# Akkermansia muciniphila Amuc_2013, O-acetylhomoserine/O-acetylserine sulfhydrylase

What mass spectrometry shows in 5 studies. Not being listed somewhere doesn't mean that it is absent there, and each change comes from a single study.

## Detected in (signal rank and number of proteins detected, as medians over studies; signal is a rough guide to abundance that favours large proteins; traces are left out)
- feces (Mus musculus with Bacteroides caecimuris with Akkermansia muciniphila): no. 490 of 3900 (1 study)
- cultured cells: no. 260 of 710 (3 studies, 9 to 390)

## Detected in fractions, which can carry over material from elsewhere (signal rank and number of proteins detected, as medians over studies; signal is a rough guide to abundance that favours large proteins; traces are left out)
- cultured cells, extracellular vesicles: no. 190 of 1200 (1 study)
- cultured cells, EV-free supernatant: no. 180 of 1000 (1 study)

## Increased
- feces of gnotobiotic mice colonized with Bacteroides caecimuris | added Akkermansia muciniphila vs Bacteroides caecimuris alone, in control mice | quantified only in wild type, +Akkermansia (n=6)

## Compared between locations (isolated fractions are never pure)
- secreted fractions of Akkermansia muciniphila culture medium | extracellular vesicles vs EV-free supernatant | 1.9× lower (n=3)